**Arabidopsis thaliana ABCI8 Iron-sulfur cluster assembly SufBD family protein ABCI8, chloroplastic**

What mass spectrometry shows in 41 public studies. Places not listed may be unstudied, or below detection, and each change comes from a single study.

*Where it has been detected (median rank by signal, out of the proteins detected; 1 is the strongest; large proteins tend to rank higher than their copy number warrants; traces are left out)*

* rosette  #1400 of 3800 (3 studies, 910 to 2100)
* leaf  #1300 of 2900 (10 studies, middle half 910 to 1600)
* seedling  #1700 of 4500 (12 studies, middle half 1400 to 2100)
* leaf epidermis (Arabidopsis thaliana with Fusarium graminearum)  #1500 of 3600 (1 study)
* cell suspension culture  #1800 of 4800 (1 study)
* whole plant  #1800 of 4600 (5 studies, 1400 to 3200)
* shoot  #2000 of 4400 (5 studies, 1000 to 3200)
* cultured cells  #2000 of 3500 (1 study)
* leaf epidermis  #2300 of 3700 (1 study)
* root  #3400 of 5700 (4 studies, 2900 to 5000)
* seed  #4200 of 7800 (1 study)

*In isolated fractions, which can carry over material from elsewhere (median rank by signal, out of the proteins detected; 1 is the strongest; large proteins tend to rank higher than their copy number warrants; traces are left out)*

* cell suspension culture, soluble fraction  #1300 of 6000 (1 study)

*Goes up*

* seedlings of Arabidopsis thaliana Col-0 | clpc1 mutant vs wild type | 1.7x (n=3)
* 3-day-old Arabidopsis thaliana seedlings | bpg2-2 mutant vs wild type | 2.1x (n=3)
* 3-day-old Arabidopsis thaliana seedlings | bpg2 mutant with heterozygous uS10c deletion vs wild type | 1.6x (n=3)
* Arabidopsis thaliana cell suspension cultures | light-grown vs dark-grown | 1.7x (n=4)

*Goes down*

* rosette leaves of hydroponically grown Arabidopsis thaliana Col-0 plants | iron deficiency vs control | 2.3x (n=4)
* rosette leaves of hydroponically grown Arabidopsis thaliana Col-0 plants | simultaneous copper and iron deficiency vs control | 1.9x (n=4)
* leaves of 28-day-old Arabidopsis thaliana plants | pNHP1 line vs wild type | 1.8x (n=3)
* leaves of 28-day-old Arabidopsis thaliana plants | pNHP2 line vs wild type | 1.6x (n=3)
* seedlings of Arabidopsis thaliana Col-0 | 150 mM NaCl for 2 days vs untreated, in Col-0 | 3.3x (n=3)
* 12-day-old Arabidopsis thaliana seedlings | snap33-1 mutant vs wild type | 1.7x (n=3)
* Arabidopsis thaliana Col-0 plants | carbon starvation vs control with carbon | 2x (n=4)
* Arabidopsis thaliana Col-0 plants | nitrogen starvation vs control with nitrogen | 2.4x (n=4)
* Arabidopsis thaliana plants | carbon starvation vs control with carbon, in atg5 knockout | 2.1x (n=4)
* Arabidopsis thaliana plants | nitrogen starvation vs control with nitrogen, in atg5 knockout | 1.8x (n=4); this study has 4 more such comparisons